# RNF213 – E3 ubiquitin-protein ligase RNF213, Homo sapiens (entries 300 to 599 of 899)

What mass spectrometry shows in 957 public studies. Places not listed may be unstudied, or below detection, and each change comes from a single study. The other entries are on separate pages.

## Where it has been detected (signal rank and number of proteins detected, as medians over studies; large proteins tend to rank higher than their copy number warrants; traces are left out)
- HFF-1 cells [no. 1900 of 7200 (2 studies, 1300 to 2500)]
- MDA-MB-231 cells [no. 1600 of 5000 (24 studies, middle half 800 to 2300)]
- colon organoids [no. 1600 of 5400 (2 studies, 310 to 2900)]
- ileal surface epithelium [no. 720 of 1100 (1 study)]
- bile duct [no. 1500 of 4600 (1 study)]
- cholangiocytes [no. 1900 of 7500 (1 study)]
- dermal microvascular endothelial cells [no. 1800 of 6700 (2 studies, 200 to 3400)]
- hepatocyte spheroids [no. 1300 of 3700 (1 study)]
- pancreatic cancer cells [no. 1800 of 6300 (3 studies, 1700 to 2100)]
- SCaBER cells [no. 1600 of 5400 (1 study)]
- peripheral blood leukocytes [no. 1400 of 4100 (1 study)]
- oral squamous cell carcinoma tissue [no. 930 of 1700 (1 study)]
- glioblastoma cells [no. 1900 of 6800 (4 studies, 850 to 2300)]
- RPE1 cells [no. 1500 of 4300 (2 studies, 1400 to 1500)]
- dental pulp stem cells [no. 1500 of 4400 (1 study)]
- SEM cells [no. 2000 of 8100 (1 study)]
- GP2d cells [no. 1800 of 6200 (1 study)]
- prostate tumor orthograft (Homo sapiens with Mus musculus) [no. 1200 of 2700 (1 study)]
- PANC-1 and stellate cell co-culture [no. 1100 of 2200 (1 study)]
- MUTZ-3 cells [no. 1500 of 4200 (1 study)]
- liver metastasis [no. 1900 of 7000 (1 study)]
- BT-474 cells [no. 1800 of 5800 (4 studies, 120 to 3200)]
- Caki-1 cells [no. 1400 of 3400 (1 study)]
- HT-29 cells [no. 2100 of 8300 (4 studies, 480 to 2800)]
- Caki-2 cells [no. 1300 of 3300 (1 study)]
- LX-2 cells [no. 2000 of 7300 (2 studies, 1100 to 2900)]
- lung endothelial cells [no. 2200 of 8500 (1 study)]
- dermal fibroblasts [no. 1700 of 5300 (10 studies, middle half 1200 to 2600)]
- AML cells [no. 1800 of 5800 (4 studies, 600 to 2200)]
- Huh7 cells [no. 2000 of 7200 (7 studies, 680 to 4500)]
- SGBS preadipocytes [no. 1200 of 2600 (1 study)]
- circulating osteoprogenitor cells [no. 1300 of 2900 (1 study)]
- U1 cells (Homo sapiens with Human immunodeficiency virus 1) [no. 1900 of 6400 (1 study)]
- K562 cells [no. 1900 of 6500 (18 studies, middle half 980 to 2700)]
- fibroblasts [no. 2000 of 6800 (5 studies, 220 to 3200)]
- sperm [no. 1600 of 4500 (4 studies, 370 to 3000)]
- MM.1S cells [no. 1800 of 5900 (7 studies, 100 to 4100)]
- T24 cells [no. 1800 of 5700 (3 studies, 170 to 1900)]
- mature monocyte-derived dendritic cells (Homo sapiens with human herpesvirus 2) [no. 1500 of 3800 (1 study)]
- cardiac endothelial cells [no. 2200 of 8400 (1 study)]
- LNCaP cells [no. 1900 of 6100 (6 studies, 140 to 3000)]
- RKO cells [no. 2100 of 7100 (4 studies, 860 to 3100)]
- A549-ACE2 cells (Homo sapiens with Severe acute respiratory syndrome-related coronavirus) [no. 1900 of 5700 (1 study)]
- breast [no. 2000 of 6600 (2 studies, 560 to 3400)]
- colorectal tumor [no. 1600 of 4000 (5 studies, 900 to 3200)]
- Hs 578T cells [no. 1800 of 5500 (1 study)]
- PL-21 cells [no. 1900 of 5700 (1 study)]
- pelvis bone marrow [no. 1800 of 5500 (1 study)]
- tonsil [no. 1800 of 5000 (1 study)]
- MCF10A cells [no. 2000 of 6300 (7 studies, 260 to 3100)]
- THP-1 cells (Homo sapiens with Semliki Forest virus) [no. 1800 of 4900 (1 study)]
- colon [no. 1700 of 4400 (5 studies, 180 to 2500)]
- SK-OV-3 cells [no. 1700 of 4400 (4 studies, 1100 to 2300)]
- gastric cancer cell lines [no. 2200 of 7500 (1 study)]
- HaCaT cells (Homo sapiens with Human alphaherpesvirus 1) [no. 1900 of 5800 (1 study)]
- aortic endothelial cells [no. 2000 of 6100 (2 studies, 1100 to 2900)]
- anus [no. 1300 of 2600 (1 study)]
- Ishikawa cells [no. 1900 of 5400 (2 studies, 1800 to 2000)]
- A431 cells [no. 2300 of 7900 (3 studies, 2100 to 4300)]
- gingival fibroblasts (Homo sapiens with Human alphaherpesvirus 1) [no. 1900 of 5200 (1 study)]
- bronchial epithelial cells [no. 1900 of 5500 (1 study)]
- Patu-T cells [no. 1400 of 2800 (1 study)]
- microglia [no. 2200 of 7200 (1 study)]
- bronchial epithelial cells (Homo sapiens with Severe acute respiratory syndrome-related coronavirus) [no. 2000 of 5400 (1 study)]
- MFM223 and MDA-MB-231 cells [no. 2200 of 6900 (1 study)]
- skin fibroblasts [no. 1700 of 3900 (8 studies, middle half 1500 to 1900)]
- kidney tubules [no. 1900 of 5000 (1 study)]
- LOUCY cells [no. 1600 of 3600 (1 study)]
- nasal epithelium ALI culture [no. 1800 of 4300 (1 study)]
- chronic lymphocytic leukemia cells [no. 1700 of 4000 (2 studies, 1300 to 2100)]
- MKL-1 cells (Homo sapiens with Merkel cell polyomavirus) [no. 1700 of 3900 (1 study)]
- U937 cells [no. 2100 of 6100 (4 studies, 440 to 2600)]
- AMO-1 cells [no. 2000 of 5300 (1 study)]
- OVCAR-3 cells [no. 2100 of 6000 (2 studies, 940 to 3300)]
- granulosa cells [no. 1900 of 5200 (2 studies, 1000 to 2900)]
- DU145 cells [no. 2100 of 6200 (2 studies, 1800 to 2400)]
- blood [no. 1600 of 3400 (1 study)]
- bronchial epithelial cells (Homo sapiens with Severe acute respiratory syndrome coronavirus 2) [no. 2000 of 5400 (1 study)]
- liver endothelial cells [no. 2600 of 8400 (1 study)]
- MV4-11 cells [no. 2300 of 6700 (5 studies, 990 to 4300)]
- HPAC cells [no. 1400 of 2400 (1 study)]
- MNT-1 cells [no. 2100 of 5800 (2 studies, 740 to 3500)]
- neutrophils [no. 1600 of 3100 (4 studies, 1100 to 2800)]
- acute myeloid leukemia cells [no. 1800 of 4300 (1 study)]
- PC-3 and PC-3M cells [no. 1400 of 2600 (1 study)]
- WaGa cells (Homo sapiens with Merkel cell polyomavirus) [no. 1800 of 4200 (1 study)]
- skin [no. 1700 of 3400 (5 studies, 1200 to 2200)]
- A2780 cells [no. 2400 of 7300 (3 studies, 2000 to 4000)]
- pancreas [no. 2200 of 6200 (3 studies, 990 to 3100)]
- mammary epithelial and breast cancer cell lines [no. 1800 of 4300 (1 study)]
- SNU-387 cells [no. 2200 of 6300 (2 studies, 680 to 3800)]
- craniopharyngioma [no. 2100 of 5300 (1 study)]
- A375 cells [no. 2200 of 6200 (10 studies, middle half 1100 to 3100)]
- THP-1 cells [no. 2200 of 5900 (12 studies, middle half 1300 to 2600)]
- iPSC-derived neural cells [no. 2600 of 8300 (1 study)]
- HepG2 cells [no. 2300 of 6400 (18 studies, middle half 1200 to 2700)]
- brain microvascular endothelial cells [no. 2000 of 4900 (5 studies, 1300 to 2600)]
- HBLAK cells [no. 1400 of 2400 (1 study)]
- thyroid gland [no. 1800 of 4100 (2 studies, 1200 to 2500)]
- SK-N-SH cells (Homo sapiens with Japanese encephalitis virus) [no. 1600 of 3200 (1 study)]
- skull bone marrow [no. 1900 of 4300 (1 study)]
- glioma stem cells [no. 2700 of 8500 (2 studies, 2000 to 3300)]
- Huh7 cells (Homo sapiens with SARS coronavirus) [no. 2300 of 6500 (1 study)]
- hESC-derived organoids [no. 2400 of 7200 (1 study)]
- white matter [no. 2400 of 6900 (1 study)]
- epithelial cells [no. 1500 of 2900 (1 study)]
- differentiated neural progenitor cells [no. 2200 of 5900 (1 study)]
- pelvis [no. 2200 of 5400 (1 study)]
- OCI-AML2 cells [no. 2300 of 6100 (1 study)]
- exocrine pancreas [no. 2200 of 5800 (2 studies, 1200 to 3300)]
- internal thoracic artery endothelial cells [no. 1600 of 3000 (1 study)]
- epidermis [no. 1300 of 1900 (1 study)]
- NCI-H1975 cells [no. 2200 of 5500 (2 studies, 810 to 3600)]
- prostate cancer cells [no. 2700 of 8400 (2 studies, 320 to 5100)]
- NCI-H2030 cells [no. 2200 of 5600 (2 studies, 1900 to 2500)]
- tumor interstitial fluid [no. 1400 of 2200 (1 study)]
- adrenal gland [no. 2500 of 6900 (2 studies, 2400 to 2600)]
- cultured adipocytes [no. 2300 of 6000 (1 study)]
- intestine [no. 1500 of 2600 (1 study)]
- high-grade glioma [no. 1800 of 3500 (2 studies, 1300 to 2200)]
- midbrain organoids [no. 2400 of 6300 (1 study)]
- brain endothelial cells [no. 2800 of 8500 (1 study)]
- monocyte-derived mature dendritic cells (Homo sapiens with Human alphaherpesvirus 2) [no. 1900 of 3900 (1 study)]
- vertebra [no. 2300 of 5700 (1 study)]
- embryonic stem cells [no. 2600 of 7200 (5 studies, 1200 to 3600)]
- colon goblet cells [no. 2500 of 6800 (1 study)]
- iPSC-derived retinal pigment epithelium [no. 2700 of 7600 (1 study)]
- trophectoderm-like cells [no. 2900 of 8600 (1 study)]
- OVCAR-8 cells [no. 2500 of 6300 (2 studies, 1600 to 3400)]
- skull [no. 2000 of 4200 (2 studies, 1600 to 2500)]
- honeycomb cyst airway [no. 1800 of 3500 (1 study)]
- low-density neutrophils [no. 1800 of 3200 (1 study)]
- blood outgrowth endothelial cells [no. 2900 of 8300 (1 study)]
- astrocytes (Homo sapiens with Severe acute respiratory syndrome coronavirus 2) [no. 2400 of 5600 (1 study)]
- 22Rv1 cells [no. 2600 of 6700 (3 studies, 970 to 4500)]
- H460 cells [no. 2600 of 6500 (1 study)]
- hepatocytes [no. 2000 of 4100 (5 studies, 920 to 2300)]
- mature monocyte-derived dendritic cells [no. 2000 of 3800 (1 study)]
- iPS cells [no. 2700 of 7100 (2 studies, 2200 to 3200)]
- endometrium [no. 2000 of 4000 (1 study)]
- sputum [no. 1600 of 2600 (1 study)]
- EA.hy926 cells [no. 2800 of 7900 (2 studies, 2400 to 3300)]
- HL-60 cells [no. 2400 of 5600 (2 studies, 2200 to 2600)]
- SH-SY5Y cells [no. 2800 of 7500 (12 studies, middle half 1100 to 3600)]
- astrocytes [no. 2400 of 5600 (1 study)]
- MOLM-13 cells [no. 2500 of 5800 (3 studies, 1600 to 3800)]
- coronary artery endothelial cells [no. 1800 of 3100 (1 study)]
- SK-N-SH cells (Homo sapiens with West Nile virus) [no. 1900 of 3200 (1 study)]
- astrocytes (Homo sapiens with Human immunodeficiency virus 1 with Severe acute respiratory syndrome coronavirus 2) [no. 2400 of 5600 (1 study)]
- pancreatic islets [no. 2500 of 5800 (2 studies, 1100 to 3900)]
- ECRF24 cells [no. 1900 of 3300 (1 study)]
- Ramos cells [no. 2700 of 6700 (2 studies, 2200 to 3200)]
- T47D cells [no. 2500 of 5600 (5 studies, 200 to 3900)]
- mobilized peripheral blood CD34+ cells [no. 3000 of 8300 (1 study)]
- PSN1 cells [no. 3100 of 8900 (1 study)]
- U251 cells [no. 2400 of 5400 (3 studies, 1200 to 3000)]
- prostate cancer organoids [no. 2800 of 7100 (1 study)]
- induced neurons [no. 2900 of 7600 (3 studies, 2800 to 5200)]
- SK-N-SH cells [no. 1900 of 3300 (1 study)]
- H1299 cells [no. 2900 of 7300 (3 studies, 2800 to 4300)]
- iPSC-derived astrocytes [no. 2800 of 6800 (4 studies, 2500 to 3400)]
- epithelium overlying fibroblastic foci [no. 1700 of 2500 (1 study)]
- leukemic stem/progenitor cells [no. 3000 of 7800 (1 study)]
- myoblasts [no. 2000 of 3400 (1 study)]
- C-28/I2 cells [no. 2100 of 3800 (1 study)]
- 293T cells [no. 3000 of 7600 (1 study)]
- colon mucosa [no. 2000 of 3300 (3 studies, 960 to 2200)]
- 293T cells (Homo sapiens with Severe acute respiratory syndrome coronavirus 2) [no. 3000 of 7600 (1 study)]
- HCT116 cells [no. 2900 of 6700 (17 studies, middle half 1600 to 3400)]
- H1975 cells [no. 1900 of 3000 (1 study)]
- NCI-H292 cells [no. 2700 of 6000 (1 study)]
- 2102Ep cells [no. 2000 of 3200 (1 study)]
- DLD-1 cells [no. 2400 of 4600 (7 studies, 680 to 2800)]
- iPSC-derived myoblasts [no. 2700 of 5700 (1 study)]
- BT40 cells [no. 2400 of 4600 (1 study)]
- HEK293T cells [no. 3000 of 7100 (19 studies, middle half 2400 to 4000)]
- Huh7 cells (Homo sapiens with Severe acute respiratory syndrome coronavirus 2) [no. 3100 of 7600 (1 study)]
- MO3.13 cells [no. 2000 of 3100 (1 study)]
- trophectoderm stem cells [no. 2000 of 3000 (1 study)]
- HUVEC-CS cells [no. 2800 of 5900 (1 study)]
- SW1463 cells [no. 3400 of 8600 (1 study)]
- NCI-H660 cells [no. 3600 of 9500 (1 study)]
- SK-HEP-1 cells [no. 2200 of 3600 (1 study)]
- NCI-H838 cells [no. 2100 of 3100 (1 study)]
- ES-2 cells [no. 2600 of 4800 (1 study)]
- carotid atherosclerotic plaque [no. 2500 of 4400 (1 study)]
- SW620 cells [no. 3100 of 6800 (3 studies, 2900 to 4100)]
- IGROV1 cells [no. 2700 of 5200 (1 study)]
- myoblasts (Homo sapiens with Zika virus) [no. 2200 of 3300 (1 study)]
- colon submucosa/wall [no. 2100 of 3000 (1 study)]
- trophoblast stem cells [no. 2700 of 5200 (2 studies, 1600 to 3900)]
- Mast97 cells [no. 3500 of 8700 (1 study)]
- RPMI-8226 cells [no. 3000 of 6200 (2 studies, 1500 to 4500)]
- induced pluripotent stem cells [no. 3400 of 7700 (12 studies, middle half 2100 to 3800)]
- SW480 cells [no. 3200 of 6900 (7 studies, 670 to 4900)]
- anterior lens capsule [no. 2900 of 5500 (1 study)]
- NIH:OVCAR-3 cells [no. 2700 of 4900 (1 study)]
- ChiPS4 cells [no. 2400 of 3900 (1 study)]
- LM3 cells [no. 2900 of 5300 (1 study)]
- SW480 and SW620 cells [no. 2400 of 3700 (1 study)]
- N/TERT keratinocytes [no. 2700 of 4700 (1 study)]
- OPM-2 cells [no. 3600 of 8100 (1 study)]
- LPS141 cells [no. 3300 of 6600 (1 study)]
- KARPAS-45 cells [no. 2300 of 3400 (1 study)]
- ERα-CALUX cells [no. 2800 of 4700 (1 study)]
- HepAD38 cells [no. 2700 of 4400 (1 study)]
- OV81.2 cells [no. 3400 of 7200 (1 study)]
- KCNR cells [no. 3800 of 8700 (1 study)]
- KURAMOCHI cells [no. 2900 of 5100 (1 study)]
- coronary artery smooth muscle cells [no. 2500 of 3800 (1 study)]
- H9 embryonic stem cells [no. 2800 of 4600 (1 study)]
- limbal epithelial stem cells [no. 2600 of 4100 (1 study)]
- MAST109 cells [no. 3900 of 8700 (1 study)]
- EGI-1 cells [no. 3200 of 5800 (1 study)]
- primary hepatocytes [no. 3000 of 5400 (2 studies, 2900 to 3200)]
- thoracic aorta [no. 3500 of 6800 (1 study)]
- BLM cells [no. 3700 of 7700 (1 study)]
- iPSC-derived cardiomyocytes [no. 3900 of 8600 (2 studies, 3600 to 4200)]
- transplanted colon organoids [no. 2900 of 4700 (1 study)]
- KM12 cells [no. 3100 of 5500 (2 studies, 2900 to 3400)]
- HEK293 cells [no. 3500 of 7000 (27 studies, middle half 2500 to 3800)]
- HMC3 cells [no. 3800 of 8100 (2 studies, 2200 to 5400)]
- HLE-B3 cells [no. 2900 of 4600 (1 study)]
- iPSC-derived neurons [no. 3400 of 6300 (2 studies, 2800 to 4100)]
- HAP1 cells [no. 3700 of 7100 (9 studies, middle half 2200 to 4100)]
- intestinal organoid monolayers (Homo sapiens with microbial community) [no. 3500 of 6300 (1 study)]
- medulloblastoma tumor [no. 4000 of 8300 (1 study)]
- brain [no. 3600 of 6300 (1 study)]
- SK-MEL-2 cells [no. 4000 of 8000 (1 study)]
- T-REx-293 cells [no. 3800 of 7100 (2 studies, 2500 to 5000)]
- DAOY cells [no. 3500 of 5900 (2 studies, 2700 to 4200)]
- pancreatic stellate cells [no. 2900 of 4200 (1 study)]
- blastocyst [no. 3400 of 5800 (1 study)]
- luminal progenitor cells [no. 3500 of 5800 (1 study)]
- SKM-1 cells [no. 3500 of 6000 (1 study)]
- medulloblastoma [no. 4000 of 7700 (2 studies, 3900 to 4000)]
- KM12SM cells [no. 3700 of 6700 (1 study)]
- induced hepatocytes [no. 3500 of 5900 (1 study)]
- prefrontal cortex [no. 4200 of 8500 (1 study)]
- jejunal mucosa [no. 3700 of 6400 (1 study)]
- articular chondrocytes [no. 3900 of 7200 (1 study)]
- aortic smooth muscle cells [no. 3400 of 5300 (1 study)]
- HEK293 Flp-In cells [no. 4300 of 8400 (1 study)]
- heart left ventricle [no. 3500 of 5500 (3 studies, 700 to 3500)]
- neural stem cells [no. 4400 of 8400 (2 studies, 4300 to 4400)]
- 2-cell embryo [no. 3700 of 6100 (1 study)]
- LS174T cells [no. 3700 of 6000 (1 study)]
- EBC-1 cells [no. 3400 of 5000 (2 studies, 2000 to 4800)]
- iPSC-derived neuronal cells [no. 4200 of 7600 (1 study)]
- iPSC-derived endothelial cells [no. 4000 of 6700 (1 study)]
- QBI-293 cells [no. 4100 of 7000 (1 study)]
- KM12C cells [no. 4000 of 6800 (1 study)]
- cerebral organoids [no. 4200 of 7200 (4 studies, 2300 to 5300)]
- iPSC-derived cardiac cells [no. 4100 of 6800 (1 study)]
- skin organoid epidermis [no. 4200 of 7100 (1 study)]
- testis [no. 3800 of 5700 (1 study)]
- jejunal enterocytes [no. 3900 of 6200 (1 study)]
- VL-17A cells [no. 4000 of 6100 (1 study)]
- HCT-15 cells [no. 4000 of 5900 (2 studies, 3500 to 4400)]
- Merkel cell carcinoma xenograft tumor (Homo sapiens with Mus musculus) [no. 5400 of 11000 (1 study)]
- BE(2)-C cells [no. 4500 of 7400 (1 study)]
- pluripotent stem cells [no. 3900 of 5600 (1 study)]
- SK-N-BE(2) cells [no. 4600 of 7600 (1 study)]
- SK-MEL-147 cells [no. 4700 of 8000 (1 study)]
- skin tumor [no. 4300 of 6500 (1 study)]
- germinal vesicle oocytes [no. 4100 of 6000 (1 study)]
- cardiac organoids [no. 4300 of 6600 (1 study)]
- Flp-In 293 cells [no. 4700 of 7700 (1 study)]
- Flp-In T-REx 293 cells [no. 4900 of 8300 (1 study)]
- IMR-90 cells [no. 4700 of 7500 (1 study)]
- MelJuSo cells [no. 4400 of 6700 (1 study)]
- jejunal enteroids [no. 4600 of 6700 (1 study)]

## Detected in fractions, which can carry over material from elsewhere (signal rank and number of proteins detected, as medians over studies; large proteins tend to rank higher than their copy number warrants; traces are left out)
- primary NK cells, extracellular vesicles [no. 2 of 1700 (1 study)]
- SK-BR-3 cells, membranes [no. 20 of 2500 (1 study)]
- plasma cells, cell surface [no. 31 of 3500 (1 study)]
- metastatic melanoma tissue, extracellular vesicles [no. 80 of 6000 (1 study)]
- HepG2 cells, mitochondria [no. 69 of 1700 (1 study)]
- RT4 cells, amyloid fraction [no. 80 of 1300 (1 study)]
- PC-3 cells, extracellular vesicles [no. 170 of 3600 (1 study)]
- ARH-77 cells, cell surface [no. 170 of 2500 (1 study)]
- fibroblasts, organelles (Homo sapiens with Murine respirovirus) [no. 310 of 6700 (1 study)]
- MRC-5 cells, membranes [no. 120 of 870 (1 study)]
- fibroblasts, organelles [no. 340 of 6700 (1 study)]
- fibroblasts, cytosol (Homo sapiens with Murine respirovirus) [no. 330 of 5900 (1 study)]
- fibroblasts, cytosol [no. 340 of 6100 (1 study)]
- KE-37 cells, centrosomes [no. 240 of 3000 (1 study)]
- MDA-MB-231 cells, sheddome supernatant [no. 200 of 2100 (1 study)]
- AMO-1 cells, cell surface [no. 260 of 2600 (1 study)]
- HEK293 cells, polysome fractions 11-20 [no. 260 of 2300 (1 study)]
- HEK293T cells, microsomes [no. 440 of 5600 (1 study)]
- EBV B lymphoblastoid cells, cell surface [no. 320 of 2700 (1 study)]
- TOM-1 cells, cell surface [no. 290 of 2300 (1 study)]
- KOPN-8 cells, cell surface [no. 290 of 2100 (1 study)]
- CD4+ T cells, extracellular vesicles [no. 200 of 1000 (1 study)]
- LNCaP cells, extracellular vesicles [no. 390 of 3800 (1 study)]
- REH cells, cell surface [no. 340 of 2300 (1 study)]
- fibroblasts, nucleus [no. 620 of 6600 (1 study)]
- fibroblasts, nucleus (Homo sapiens with Murine respirovirus) [no. 630 of 6600 (1 study)]
- trophectoderm stem cells, nanovesicles [no. 350 of 2100 (1 study)]
- PNT2 cells, membranes [no. 430 of 3000 (1 study)]